# Toxoplasma gondii WD domain, G-beta repeat-containing protein (TGGT1_201700) [A0A125YTV7]

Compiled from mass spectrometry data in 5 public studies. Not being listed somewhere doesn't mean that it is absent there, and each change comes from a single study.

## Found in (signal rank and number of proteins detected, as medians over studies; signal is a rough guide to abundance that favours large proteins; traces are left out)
- tachyzoites [rank 800 of 4400 (3 studies, 510 to 1200)]
- cultured cells [rank 660 of 2600 (1 study)]

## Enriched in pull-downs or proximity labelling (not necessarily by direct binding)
- SDHB-HA pull-down vs QCR2-HA pull-down, in anti-HA immunoprecipitations from Toxoplasma gondii tachyzoites: quantified only in SDHB-HA IP (n=4)